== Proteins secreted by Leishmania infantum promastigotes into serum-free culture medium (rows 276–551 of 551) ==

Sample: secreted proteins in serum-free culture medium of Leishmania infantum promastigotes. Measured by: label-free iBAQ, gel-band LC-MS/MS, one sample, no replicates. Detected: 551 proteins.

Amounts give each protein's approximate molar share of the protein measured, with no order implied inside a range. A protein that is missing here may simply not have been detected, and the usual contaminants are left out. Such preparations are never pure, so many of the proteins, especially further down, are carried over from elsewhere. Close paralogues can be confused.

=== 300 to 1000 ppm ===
id	description
E9BRU1	Beta-fructofuranosidase-like protein
Q4Q9V1	GTP-binding nuclear protein
Q4QC11	60S ribosomal protein L32
Q9NED4	Putative ubiquitin-conjugating enzyme e2

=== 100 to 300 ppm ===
gene_or_accession	description
A0A1E1IVG3	Putative calpain-like cysteine peptidase
A3EYD4	LP7
A4H643	Glycerol-3-phosphate dehydrogenase
A4H6S6	Plus3 domain-containing protein
A4HFQ7	ATP-dependent RNA helicase
A4HFS1	Snf7-like protein
A4HFX2	Putative small nuclear ribonucleoprotein protein
A4HI66	Importin subunit alpha
A4HI73	Putative small nuclear ribonucleoprotein polypeptide e
A4HKU6	Uncharacterized protein
A4HMP2	Putative RNA-binding protein
A4HP21	Putative universal minicircle sequence binding protein
A4HRG4	Ribosomal protein S7, putative
A4HST3	Putative 60S ribosomal protein L19
A4HT18	Coproporphyrinogen III oxidase
A4HU23	Uncharacterized protein
A4HUD1	Uncharacterized protein
A4HWZ0	Sucrose-phosphate synthase-like protein
A4HX05	Stealth protein CR3 conserved region 3 domain-containing protein
A4HXM8	Diphosphomevalonate decarboxylase
A4HYI1	Peptidylprolyl isomerase
A4HYZ4	Phosphatase-like protein
A4HZ53	La RNA binding protein, putative
A4HZL6	Uncharacterized protein
A4I0D6	Uncharacterized protein
A4I2S6	T-complex protein 1, beta subunit, putative
A4I2T4	Arginyl-tRNA synthetase, putative
A4I436	Glucose 6-phosphate N-acetyltransferase, putative
A4I4I8	Putative carnitine/choline acetyltransferase
A4I4Y9	Putative inosine-adenosine-guanosine-nucleoside hydrolase
A4I6A1	Uncharacterized protein
A4I6S2	Proteophosphoglycan ppg4
A4I7T7	Proteasome regulatory non-ATP-ase subunit, putative
A4ICB5	Prolyl oligopeptidase, putative
A4IDH4	Chaperonin 60.2
A7LBL4	Guanine deaminase, putative
B8Y658	C-1-tetrahydrofolate synthase, cytoplasmic, putative
CGC21_17635	GDP-mannose pyrophosphorylase
E9ADN3	STI1 domain-containing protein
E9AEU5	Short chain dehydrogenase, putative
E9AGF0	Alanine aminotransferase
E9AGK4	Pyrroline-5-carboxylate reductase
E9AGS1	Uncharacterized protein
E9AJB3	Thioredoxin
E9ALH7	Putative 60S ribosomal protein L13
E9AMQ7	Phosphoglycerate mutase family protein
E9AMT5	Metal-dependent protein hydrolase
E9ASP5	Putative 40S ribosomal protein S9
E9AST7	Proteasome subunit beta type
E9AT12	Glyceraldehyde-3-phosphate dehydrogenase
E9AUV8	Putative aminoacylase
E9AVP9	Prefoldin 5-like protein
E9AXW8	Serine/threonine-protein kinase, putative
E9B602	Short chain dehydrogenase, putative
E9B6R4	T-complex protein 1, eta subunit, putative
E9B7W6	Elongation initiation factor 2 alpha subunit, putative
E9BCE5	NAD-specific glutamate dehydrogenase
E9BF15	Hemoglobin receptor
E9BFN7	Uncharacterized protein
E9BJ32	Mitochondrial RNA binding protein 1
E9BK68	Carbonic anhydrase-like protein
E9BLJ6	p22 protein, putative
E9BMN2	Biotin/lipoate protein ligase-like protein
E9BR66	Regulatory subunit of protein kinase a-like protein
E9BRE0	Uncharacterized protein
E9BTY1	Membrane-bound acid phosphatase 2, putative
E9BUB1	Glycyl tRNA synthetase, putative
E9BUU4	Isoleucyl-tRNA synthetase, putative
GDH	NAD-specific glutamate dehydrogenase
L7UWL1	Mannose-6-phosphate isomerase
LINJ.12.0730	Probable flavin mononucleotide-dependent alkene reductase
LinJ18.0690	Probable citrate synthase, mitochondrial
LINJ_07_0970	Uncharacterized protein
LINJ_20_0980	Acireductone dioxygenase
LINJ_31_0450	Putative cytoskeleton-associated protein CAP5.5
LIP	Large ribosomal subunit protein P2
LMJF_05_0900	Surface antigen-like protein
LMJF_18_0450	Carboxypeptidase
LMJF_27_1730	BAR domain-containing protein
LMJF_29_1070	Putative ribosomal protein L1a
LMJF_31_1445	Surface antigen protein 2
LMJF_35_0640	Beta-fructofuranosidase-like protein
LMXM_08_29_2800	Inosine/uridine-preferring nucleoside hydrolase domain-containing protein
LMXM_34_3840	Proteasome subunit beta type
NT1.1/NT1.2	Nucleoside transporter 1.1
P27891	Histone H2A.1
P84066	Putative D-tyrosyl-tRNA(Tyr) deacylase 2
PTR1	Pteridine reductase 1
Q4JHN0	Stress-induced protein 1
Q4Q055	Putative eukaryotic translation initiation factor 3 subunit 8
Q4Q2E3	Nucleolar protein family a member-like protein
Q4Q3Z4	Putative phosphoribosyl transferase
Q4Q413	Macrophage migration inhibitory factor-like protein
Q4Q449	Putative mitogen activated protein kinase
Q4Q504	Putative ribosomal protein L27
Q4Q5N9	Putative prostaglandin f synthase
Q4Q6V8	MORN repeat-containing protein 1
Q4Q6Z5	Glyceraldehyde-3-phosphate dehydrogenase
Q4Q8H2	Uncharacterized protein
Q4Q8L4	VPS37 C-terminal domain-containing protein
Q4Q956	Prefoldin subunit 3
Q4QAT9	Ubiquitin carboxyl-terminal hydrolase
Q4QCE1	Putative 60S Ribosomal protein L36
Q4QEM2	Paraflagellar rod protein 2C
Q4QFF2	Putative ribonucleoprotein p18, mitochondrial
Q4QFF3	Putative replication Factor A 28 kDa subunit
Q4QFX2	Putative inosine-guanine nucleoside hydrolase
Q4QHL3	Putative ribosomal protein l35a
Q4QIC2	Putative small ubiquitin protein
Q4QII4	Peptidyl-prolyl cis-trans isomerase
Q4QIQ9	Putative ATP-dependent DEAD/H RNA helicase
Q4QIY1	Putative cell cycle associated protein MOB1
Q4QJF1	ATPase alpha subunit
Q8I7Z7	Protein disulfide isomerase
Q8I8E1	Protein disulfide-isomerase
Q94UZ5	26 kDa guide RNA binding protein
Q95WR7	Cysteine protease
Q9BHF8	C2 domain protein
Q9GNZ8	Proteasome subunit alpha type
Q9N856	Surface antigen-like protein
Q9U4E3	ADP-ribosylation factor-like 3A

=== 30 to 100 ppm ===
gene_or_accession	name
A0A1E1IVT4	La RNA binding protein, putative
A2CIQ7	Fumarate hydratase
A4H6Z3	Putative NADH:flavin oxidoreductase/NADH oxidase
A4H7K5	Nuclear migration protein nudC
A4H9C0	Putative serine/threonine protein phosphatase type 5
A4HCR9	Acetyl-coenzyme A synthetase
A4HCZ3	T-complex protein 1 subunit gamma
A4HHL6	Rab GDP dissociation inhibitor
A4HIN8	Eukaryotic translation initiation factor 3 subunit 7-like protein
A4HIS7	Putative CAS/CSE/importin domain protein
A4HTS8	EF-hand domain-containing protein
A4HU27	MSP domain-containing protein
A4HXP7	Activator of Hsp90 ATPase AHSA1-like N-terminal domain-containing protein
A4HXZ5	Putative prolyl-tRNA synthetase
A4HYC9	Proteasome regulatory non-ATP-ase subunit, putative
A4I082	Aldose 1-epimerase-like protein
A4I1F4	Aldehyde dehydrogenase, mitochondrial
A4I2V4	Eukaryotic translation initiation factor eIF-4E, putative
A4I340	Putative TPR-repeat protein
A4I3I7	Cilia- and flagella-associated protein 52
A4I3X4	Vacuolar ATP synthase subunit b, putative
A4I4I1	Uncharacterized protein
A4I4S5	Rab GDP dissociation inhibitor
A4I5F6	Pyridoxal kinase, putative
A4IAJ9	Uncharacterized protein
A4IBK1	Putative ATP-dependent RNA helicase
A4IDT9	Vacuolar protein sorting-associated protein-like protein
CGC21_28665	Aminopeptidase, putative
CYP40	Cyclophilin 40
D7P7V3	Triacylglycerol lipase-like protein
E9ACW0	Putative heat shock protein DNAJ
E9ADT0	U-box domain protein, putative
E9AHH5	Putative major surface protease gp63
E9AHQ2	Succinyl-CoA:3-ketoacid-coenzyme A transferase
E9AK98	Putative RNA-binding protein
E9ALJ3	Enoyl-CoA hydratase/isomerase-like protein
E9ANF6	Seryl-tRNA synthetase, putative
E9ASQ6	Transitional endoplasmic reticulum ATPase, putative
E9AWR7	Malic enzyme
E9AZ36	ATP-dependent RNA helicase
E9B099	Putative heat-shock protein hsp70
E9B8P8	Glutamine synthetase, putative
E9B993	Splicing factor ptsr1-like protein
E9B9M3	Vesicle-associated membrane protein, putative
E9BBF1	C3H1-type domain-containing protein
E9BDS9	UDP-glucose pyrophosphorylase
E9BIA9	MRH domain-containing protein
E9BKL0	ATP-binding cassette protein subfamily A, member 10, putative
E9BPJ0	Heat shock protein, putative
E9BTI1	Memo-like family protein
E9BUP6	Kinesin motor domain family protein
FH1	Fumarate hydratase 1, mitochondrial
FPPS	Farnesyl pyrophosphate synthase
H9ABU0	Uracil phosphoribosyltransferase
LinJ13.1120	Adenylosuccinate synthetase
LINJ_11_0880	START domain-containing protein
LmjF.01.0770	Probable eukaryotic initiation factor 4A
LMJF_29_1310	Putative carnitine/choline acetyltransferase
LMJF_32_0630	AMMECR1 domain-containing protein
LMJF_34_2820	Regulatory subunit of protein kinase a-like protein
LMXM_02_0550	Uncharacterized protein
LMXM_24_0140	Ankyrin/TPR repeat protein
LPG3	Endoplasmin homolog
Q4Q063	Putative T-complex protein 1, theta subunit
Q4Q276	Uncharacterized protein
Q4Q2H7	Putative vacuolar ATP synthase catalytic subunit A
Q4Q3K2	Ascorbate peroxidase
Q4Q7J2	Putative RNA-binding protein
Q4Q813	Putative eukaryotic translation initiation factor
Q4Q893	Putative proteasome regulatory non-ATP-ase subunit 2
Q4Q8K1	Serine/threonine-protein phosphatase
Q4Q993	Uncharacterized protein
Q4Q9I9	Methylmalonyl-coa epimerase-like protein
Q4QCF1	Phosphoglucomutase
Q4QDF0	Glycosomal malate dehydrogenase
Q4QEL9	Putative kinesin
Q4QEP9	Putative delta-coat protein
Q4QH56	Proteasome subunit alpha type
Q4QHG6	Mitogen-activated protein kinase
Q4QHJ7	Putative nucleolar protein
Q4QJJ3	Serine/threonine-protein phosphatase
Q4QJK0	Putative small GTP-binding protein
Q5MY89	Putative replication protein A subunit 1
Q711P7	Putative trypanothione synthetase
Q95VS9	Centrin
Q963A7	Co-chaperonin CPN10
Q9U0T9	Putative calpain-like cysteine peptidase
S6CXR4	RAC/AKT-like

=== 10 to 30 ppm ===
gene_or_accession	name
A0A1E1IRU1	Uncharacterized protein
A4H3W5	Adenylosuccinate lyase
A4H515	Uncharacterized protein
A4H9H6	Phosphatase 2A Regulatory Subunit A helical domain-containing protein
A4HFH6	Putative calpain-like cysteine peptidase
A4HVN8	Leucyl-tRNA synthetase, putative
A4HWM6	Nucleolar RNA binding protein, putative
A4HX33	Sm domain-containing protein
A4HX46	Uncharacterized protein
A4HY08	Pyruvate dehydrogenase E1 component alpha subunit, putative
A4HYS3	Vesicle-fusing ATPase, putative
A4I565	Putative phosphatase 2C
A4I594	Uncharacterized protein
A4I6P8	Vacuolar-type proton translocating pyrophosphatase 1, putative
A4I8C5	Uncharacterized protein
A4IBM7	Uncharacterized protein
A4IBV3	Polyadenylate-binding protein
E9AD26	Putative calpain-like cysteine peptidase
E9B201	Succinyl-diaminopimelate desuccinylase-like protein
E9B234	Putative p-nitrophenylphosphatase
E9BF75	Methionyl-tRNA synthetase, putative
E9BL28	GTP-binding protein, putative
E9BN91	Phosphoglycan beta 1,3 galactosyltransferase 5
E9BTM9	Clathrin heavy chain
LINJ_29_1600	Nodulin-like domain-containing protein
LMJF_22_1540	Alanine--tRNA ligase
LMXM_26_1950	Putative mitotubule-associated protein Gb4
O97220	Tetratricopeptide repeat domain protein
Q4Q091	Spindle assembly abnormal protein 6 N-terminal domain-containing protein
Q4Q0F0	CCR4-NOT transcription complex subunit 10
Q4Q2T4	RuvB-like helicase
Q4Q3F9	Putative importin beta-1 subunit
Q4Q5T1	Uncharacterized protein
Q4Q871	Putative X-pro, dipeptidyl-peptidase,serine peptidase, Clan SC, family S15
Q4QDK6	Putative mitogen-activated protein kinase
Q4QFG7	protein-serine/threonine phosphatase
Q4QGR8	Putative cysteinyl-tRNA synthetase
Q4QGS2	Putative proteasome regulatory ATPase subunittcc1l8.3
Q4QHR7	Putative eukaryotic translation initiation factor 2 subunit
Q9GPZ4	Glycylpeptide N-tetradecanoyltransferase

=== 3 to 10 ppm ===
gene_or_accession	protein
A4HAG4	Contig, possible fusion of chromosomes 20 and 34
A4HCJ3	Alanine--tRNA ligase
E9ADL4	Proteasome regulatory non-ATPase subunit, putative
E9B7T5	DEAD/DEAH box helicase/Type III restriction enzyme, res subunit, putative
E9BAV2	Protein transport protein Sec31, putative
E9BE21	Kinesin-like protein
E9BJ86	BRO1 domain-containing protein
E9BR09	Asparaginyl-tRNA synthetase, putative
E9BSZ7	Hsp70 family protein
E9BTJ8	N-acetyltransferase subunit Nat1, putative
LMJF_34_0460	Uncharacterized protein
O61136	Calcium motive P-type ATPase
Q4Q4N5	Myosin XXI
Q4QA28	Putative epsin
Q4QC07	Putative centromere/microtubule binding protein cbf5
Q4QFY8	Chaperonin TCP20

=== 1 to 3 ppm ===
id	description
A4HMX3	Putative ubiquitin-activating enzyme e1
A4IE18	Uncharacterized protein
E9BAA0	Uncharacterized protein
KIN	Kinesin-like protein K39
LMJF_07_0820	Uncharacterized protein
Q4QCD3	CCR4-NOT transcription complex subunit 1

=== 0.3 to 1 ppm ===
id	protein
A4I2N6	Putative calpain-like cysteine peptidase